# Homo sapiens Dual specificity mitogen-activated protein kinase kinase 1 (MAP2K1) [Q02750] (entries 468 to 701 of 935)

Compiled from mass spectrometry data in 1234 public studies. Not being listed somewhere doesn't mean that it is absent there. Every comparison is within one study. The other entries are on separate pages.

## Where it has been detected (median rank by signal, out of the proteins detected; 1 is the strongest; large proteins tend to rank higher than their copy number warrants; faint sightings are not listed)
- type 1 skeletal muscle fibers; #1100 of 1900 (1 study)
- OE33 cells; #1700 of 4600 (2 studies, 920 to 2500)
- Huh-7 Lunet cells; #1300 of 2700 (1 study)
- pancreatic β-like cell spheroids; #1200 of 2400 (1 study)
- granulosa cells; #1600 of 4000 (4 studies, 1300 to 1800)
- HFFF-TERT fibroblasts (Homo sapiens with human cytomegalovirus); #1900 of 5800 (1 study)
- prostate cancer organoids; #2100 of 7100 (1 study)
- mitral valve; #1400 of 3000 (1 study)
- BT-549 cells; #1900 of 5900 (4 studies, 1700 to 2300)
- myocardium; #2000 of 6000 (1 study)
- visceral adipose tissue; #1200 of 2400 (2 studies, 1100 to 1400)
- gingival fibroblasts (Homo sapiens with Human alphaherpesvirus 1); #1800 of 5200 (1 study)
- epidermis; #1100 of 1900 (1 study)
- H1944 cells; #1300 of 2700 (1 study)
- OKF6/TERT1 cells; #1600 of 4100 (1 study)
- THP-1 cells (Homo sapiens with Mycobacterium marinum); #1400 of 3100 (1 study)
- brain organoids (Homo sapiens with Oropouche virus); #1900 of 5200 (1 study)
- iPSC-derived dopaminergic neurons; #2400 of 8800 (1 study)
- NCI-H838 cells; #1400 of 3100 (1 study)
- HFFF-TERT fibroblasts; #2100 of 6900 (2 studies, 2000 to 2200)
- iPS cells; #2200 of 7100 (2 studies, 1800 to 2500)
- SNU-387 cells; #2000 of 6300 (2 studies, 2000 to 2100)
- iPSC-derived neural cells; #2300 of 8300 (1 study)
- cartilage chondrocytes; #1400 of 3100 (1 study)
- medulloblastoma; #2300 of 7700 (2 studies, 2200 to 2300)
- neuroepithelial stem cells; #1500 of 3200 (1 study)
- low-density neutrophils; #1500 of 3200 (1 study)
- EOL-1 cells; #2000 of 5900 (1 study)
- HD-MB03 cells; #1700 of 4300 (2 studies, 1000 to 2400)
- pancreatic ductal adenocarcinoma cells; #990 of 1400 (1 study)
- acute myeloid leukemia cells; #1700 of 4300 (1 study)
- liver sinusoidal endothelial cells; #2200 of 6800 (1 study)
- NUGC cells; #1200 of 2200 (1 study)
- THP-1 cells; #2000 of 5900 (13 studies, middle half 1600 to 2600)
- ovarian carcinoma; #1700 of 4400 (1 study)
- SiHa cells (Homo sapiens with Human papillomavirus type 16); #1600 of 3900 (1 study)
- MM6 cells; #2000 of 5900 (1 study)
- bone marrow mesenchymal stromal cells; #1800 of 4800 (2 studies, 1500 to 2100)
- THP-1 macrophages; #1800 of 4900 (7 studies, 990 to 2400)
- SK-MEL-28 cells; #2700 of 11000 (1 study)
- RPE1 cells; #1400 of 3000 (5 studies, 650 to 2500)
- HEL92.1.7 cells; #2000 of 5800 (1 study)
- SEM cells; #2400 of 8100 (1 study)
- PL-21 cells; #2000 of 5700 (1 study)
- myoblasts (Homo sapiens with Zika virus); #1500 of 3300 (1 study)
- MIA PaCa-2 cells; #2100 of 6100 (9 studies, middle half 1100 to 2400)
- HFF-1 cells (Homo sapiens with Human betaherpesvirus 5); #1900 of 5100 (1 study)
- adipose-derived stem cells; #1500 of 3100 (1 study)
- HMy2.C1R cells; #2300 of 7700 (1 study)
- podocytes; #1400 of 2700 (2 studies, 1100 to 1700)
- lentoid bodies; #2500 of 8700 (1 study)
- stem cell-derived cardiomyocyte aggregates; #1700 of 4000 (1 study)
- left atrium; #1900 of 5300 (1 study)
- RH36 cells; #1700 of 4300 (1 study)
- frontal lobe; #1500 of 3000 (1 study)
- astrocytes (Homo sapiens with Human immunodeficiency virus 1 with Severe acute respiratory syndrome coronavirus 2); #2000 of 5600 (1 study)
- WaGa cells (Homo sapiens with Merkel cell polyomavirus); #1700 of 4200 (1 study)
- KGN cells; #1700 of 4100 (3 studies, 1300 to 2600)
- bone marrow leukemic blasts; #1300 of 2200 (1 study)
- stem cell-derived islets; #1900 of 4700 (1 study)
- medulla oblongata; #1500 of 2900 (1 study)
- COR-L24 cells; #2500 of 8500 (1 study)
- NT2-D1 cells; #1900 of 4800 (1 study)
- fibroblasts (Homo sapiens with Murine respirovirus); #2400 of 7300 (1 study)
- A673 cells; #2100 of 5900 (2 studies, 1800 to 2400)
- HCA2 fibroblasts; #1200 of 2000 (1 study)
- KM12SM cells; #2300 of 6700 (1 study)
- H4 neuroglioma cells; #1600 of 3500 (1 study)
- T2 cells; #1900 of 4700 (1 study)
- right atrium; #2000 of 5200 (2 studies)
- LNCaP-abl cells; #1200 of 1900 (1 study)
- TT cells; #2500 of 8100 (1 study)
- PLB-985 cells; #2100 of 5900 (1 study)
- hepatic stellate cells; #2200 of 6400 (1 study)
- meninges; #1500 of 2800 (2 studies, 770 to 2100)
- motor cortex; #1500 of 3000 (1 study)
- uterine fluid; #1400 of 2400 (1 study)
- leukemic stem/progenitor cells; #2500 of 7800 (1 study)
- LM2 cells; #2400 of 7400 (1 study)
- Caco-2 cells; #2000 of 5200 (5 studies, 1700 to 4000)
- 293T cells (Homo sapiens with Severe acute respiratory syndrome coronavirus 2); #2400 of 7600 (1 study)
- bone marrow mesenchymal stem cells; #1800 of 4000 (3 studies, 920 to 2400)
- macrophages; #1700 of 3600 (2 studies, 1300 to 2000)
- Huh7 xenograft tumor (Homo sapiens with Mus musculus); #1900 of 4400 (1 study)
- Caco-2 cells (Homo sapiens with Severe acute respiratory syndrome coronavirus 2); #2000 of 5100 (4 studies, 1600 to 2900)
- OCI-AML3 cells; #1900 of 4300 (3 studies, 840 to 2200)
- NB4 cells; #2000 of 4900 (2 studies, 1900 to 2000)
- meibomian gland carcinoma cells; #1700 of 3800 (1 study)
- melanoma; #2400 of 7300 (3 studies, 1900 to 3200)
- liver; #2000 of 4800 (16 studies, middle half 1600 to 2400)
- nasal mucosa; #1800 of 4000 (1 study)
- jejunal enterocytes; #2200 of 6200 (1 study)
- urine; #1400 of 2300 (1 study)
- retinal pigment epithelium; #2400 of 7100 (1 study)
- ME-1 cells; #2200 of 5800 (1 study)
- foreskin fibroblasts; #2400 of 7200 (1 study)
- epidermal keratinocytes; #1400 of 2600 (2 studies, 820 to 2100)
- colon; #1900 of 4400 (6 studies, 690 to 2800)
- HL-60 cells; #2100 of 5500 (2 studies)
- conventional CD4+ T cells; #1600 of 3000 (1 study)
- pluripotent stem cells; #2200 of 5600 (1 study)
- embryoid bodies; #2500 of 7200 (1 study)
- esophagus; #2000 of 4700 (2 studies, 1800 to 2100)
- H1975 cells; #1600 of 3000 (1 study)
- glioma stem cells; #2700 of 8500 (2 studies, 1200 to 4200)
- Huh7 cells (Homo sapiens with Severe acute respiratory syndrome coronavirus 2); #2200 of 5900 (2 studies, 1600 to 2800)
- differentiated neural progenitor cells; #2200 of 5900 (1 study)
- BJ-5ta cells; #2300 of 6400 (1 study)
- trophectoderm stem cells; #1600 of 3000 (1 study)
- PeTa cells; #1800 of 3700 (1 study)
- hTERT-BJ-5ta fibroblasts; #1400 of 2300 (1 study)
- giant cell tumor of bone cells; #2500 of 7000 (1 study)
- bone marrow stromal stem cells; #1800 of 3700 (1 study)
- epithelial cells; #1600 of 2900 (1 study)
- breast tumor; #2000 of 4500 (4 studies, 1800 to 2400)
- colorectal tumor; #1700 of 3300 (3 studies, 1200 to 2500)
- 293T cells; #2200 of 5400 (2 studies, 1900 to 2400)
- brown adipocytes; #1600 of 3100 (1 study)
- SK-N-BE(2) cells; #2400 of 6600 (2 studies, 2000 to 2900)
- vertebra bone marrow; #2200 of 5400 (1 study)
- prostate; #2000 of 4700 (2 studies, 1700 to 2400)
- UPMM2 cells; #1600 of 3000 (1 study)
- colon goblet cells; #2500 of 6800 (1 study)
- SW480 cells; #2500 of 6900 (7 studies, 740 to 3400)
- hematopoietic stem cells; #1800 of 3500 (1 study)
- skin; #1800 of 3700 (3 studies, 1200 to 2100)
- LGG275 astrocytoma cells; #2200 of 5300 (1 study)
- ChiPS4 cells; #1900 of 3900 (1 study)
- BE(2)-C cells; #2600 of 7400 (1 study)
- WPMY-1 cells; #1700 of 3100 (1 study)
- osteoblasts; #2600 of 7100 (1 study)
- HK-2 cells; #2100 of 4600 (2 studies, 1400 to 2800)
- HCCLM3 cells; #2400 of 5800 (1 study)
- K029A cells; #2500 of 6600 (1 study)
- jejunal mucosa; #2500 of 6400 (1 study)
- B cells; #1700 of 2900 (3 studies, 840 to 2500)
- KM12C cells; #2500 of 6800 (1 study)
- Kasumi-1 cells; #2100 of 4500 (3 studies, 1300 to 2600)
- amnion; #1400 of 2100 (1 study)
- SK-MEL-239 cells; #2100 of 4700 (1 study)
- HepG2 cells; #2400 of 6200 (17 studies, middle half 1900 to 2700)
- MOLT-4 cells; #2300 of 5600 (2 studies, 1900 to 2700)
- iPSC-derived endothelial cells; #2600 of 6700 (1 study)
- 451Lu cells; #2000 of 4000 (1 study)
- A375R cells; #2300 of 5600 (1 study)
- SW480 and SW620 cells; #1900 of 3700 (1 study)
- hepatocyte-like cells; #1800 of 3300 (1 study)
- CaOV3 cells; #2200 of 5000 (1 study)
- endothelial cells; #2100 of 4300 (1 study)
- neural stem cell spheroids; #1600 of 2600 (1 study)
- transplanted colon organoids; #2200 of 4700 (1 study)
- kidney; #2000 of 3800 (4 studies, 1700 to 2600)
- hepatic progenitor cells; #1800 of 3400 (1 study)
- MKL-1 cells (Homo sapiens with Merkel cell polyomavirus); #2000 of 3900 (1 study)
- liver metastasis; #2700 of 7000 (1 study)
- OCI-AML5 cells; #2400 of 5900 (1 study)
- SU.86.86 cells; #2900 of 7900 (1 study)
- SK-N-BE(2)-C cells; #2200 of 4700 (1 study)
- BT12 cells; #1600 of 2400 (1 study)
- anterior lens capsule; #2400 of 5500 (1 study)
- THP-1 macrophages (Homo sapiens with Vaccinia virus); #2700 of 7200 (1 study)
- mobilized peripheral blood CD34+ cells; #3000 of 8300 (1 study)
- pericytes; #2600 of 6500 (1 study)
- regulatory T cells; #1800 of 3100 (1 study)
- bone marrow plasma cells; #2300 of 4900 (2 studies, 1500 to 3100)
- colon organoids; #1900 of 3300 (3 studies, 1500 to 2000)
- adrenal gland; #2700 of 6900 (2 studies, 1600 to 3900)
- HepAD38 cells; #2200 of 4400 (1 study)
- pancreas; #2600 of 6300 (2 studies, 2300 to 2900)
- HCT-15 cells; #2500 of 5900 (2 studies, 1600 to 3400)
- cultured adipocytes; #2600 of 6000 (1 study)
- MCF7-TR cells; #1900 of 3100 (1 study)
- skull bone marrow; #2200 of 4300 (1 study)
- platelets; #2000 of 3500 (3 studies, 1000 to 2600)
- femoral artery; #2000 of 3600 (1 study)
- pancreatic tumor epithelium; #1900 of 3200 (1 study)
- A549 cells (Homo sapiens with Simian adenovirus Y25 with Severe acute respiratory syndrome coronavirus 2); #2700 of 6400 (1 study)
- iPSC-derived astrocytes; #2800 of 6800 (4 studies, 1400 to 4700)
- soleus muscle; #2300 of 4700 (2 studies, 1100 to 3500)
- U1 cells (Homo sapiens with Human immunodeficiency virus 1); #2700 of 6400 (1 study)
- C-28/I2 cells; #2100 of 3800 (1 study)
- SIG-M5 cells; #2600 of 5800 (1 study)
- HFFF-TERT fibroblasts (Homo sapiens with Human betaherpesvirus 5); #2800 of 7000 (2 studies, 2500 to 3100)
- tumor pericytes; #2500 of 5600 (1 study)
- organotypic epidermis; #2800 of 6700 (1 study)
- colorectal cancer organoids; #2700 of 6200 (3 studies, 1300 to 3600)
- spleen; #1900 of 3200 (1 study)
- dermal microvascular endothelial cells; #2800 of 6700 (2 studies, 2300 to 3300)
- lung microvascular endothelial cells; #2300 of 4600 (1 study)
- BT-474 cells; #2600 of 5800 (4 studies, 1700 to 2800)
- SK-N-SH cells (Homo sapiens with Japanese encephalitis virus); #1900 of 3200 (1 study)
- TIG-3 cells; #2800 of 6700 (1 study)
- pericytes (Homo sapiens with Human immunodeficiency virus 1 with Severe acute respiratory syndrome coronavirus 2); #2800 of 6500 (1 study)
- SK-N-BE(2) cells (Homo sapiens with Human alphaherpesvirus 3); #2600 of 5600 (1 study)
- SK-N-SH cells (Homo sapiens with West Nile virus); #2000 of 3200 (1 study)
- pancreatic cancer cell lines; #2100 of 3500 (1 study)
- pericytes (Homo sapiens with Severe acute respiratory syndrome coronavirus 2); #2900 of 6500 (1 study)
- AML cells; #2800 of 6000 (3 studies, 1800 to 3200)
- proximal tubular epithelial cells; #2800 of 6400 (1 study)
- pelvis bone marrow; #2600 of 5500 (1 study)
- stratum corneum; #2100 of 3500 (1 study)
- TEX cells; #3000 of 6800 (1 study)
- tonsil; #2600 of 5000 (1 study)
- Flp-In T-REx 293 cells; #3300 of 8300 (1 study)
- pluripotent stem cell-derived neurons; #2300 of 4100 (1 study)
- GSC456 glioblastoma stem cells; #3100 of 7000 (1 study)
- kidney cortex; #2900 of 6200 (1 study)
- D283 Med cells; #3600 of 9600 (1 study)
- DAOY cells; #2800 of 5900 (2 studies, 2500 to 3200)
- H460 cells; #3000 of 6500 (1 study)
- iPSC-derived podocytes; #2200 of 3400 (1 study)
- colon submucosa/wall; #2100 of 3000 (1 study)
- SK-N-SH cells; #2200 of 3300 (1 study)
- Tig120 fibroblasts; #2200 of 3500 (1 study)
- RC-K8 cells; #3400 of 7800 (1 study)
- glioblastoma stem cells; #2200 of 3400 (1 study)
- colon mucosa; #2300 of 3700 (4 studies, 1200 to 2800)
- CuFi-5 cells; #2300 of 3700 (1 study)
- SK-HEP-1 cells; #2300 of 3600 (1 study)
- differentiated neurons; #2200 of 3200 (1 study)
- AsPC-1 cells; #2400 of 4000 (3 studies, 1400 to 3800)
- cardiac organoids; #2800 of 5200 (2 studies, 2100 to 3500)
- iPSC-derived cardiomyocyte differentiation culture; #2600 of 4400 (1 study)
- MD55A3 cells; #3400 of 7700 (1 study)
- testis; #3000 of 5700 (1 study)
- QBI-293 cells; #3300 of 7000 (1 study)
- MEL202 R625G-DEG cells; #3500 of 7900 (1 study)
- ES-2 cells; #2700 of 4800 (1 study)
- germinal vesicle oocytes; #3100 of 6000 (1 study)
- LNCaP AI cells; #3300 of 6700 (1 study)
- fibroblasts (Homo sapiens with Human betaherpesvirus 5); #3300 of 6900 (1 study)
- SCC13 cells; #2600 of 4400 (1 study)
- NB1 cells; #3600 of 8300 (2 studies, 2600 to 4600)
- BeWo b30 cells; #2300 of 3400 (1 study)